**Translocation protein sec66 (sec66), Schizosaccharomyces pombe**

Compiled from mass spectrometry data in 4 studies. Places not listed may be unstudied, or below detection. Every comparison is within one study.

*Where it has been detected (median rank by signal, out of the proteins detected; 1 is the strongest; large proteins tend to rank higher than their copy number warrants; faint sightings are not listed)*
cultured cells: #1500 of 2400 (3 studies, 1200 to 1500)

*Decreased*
phosphate-free medium for 12 h vs before starvation, in Schizosaccharomyces pombe whole-cell lysates: 1.3×
phosphate-free medium for 24 h vs before starvation, in Schizosaccharomyces pombe whole-cell lysates: 1.6×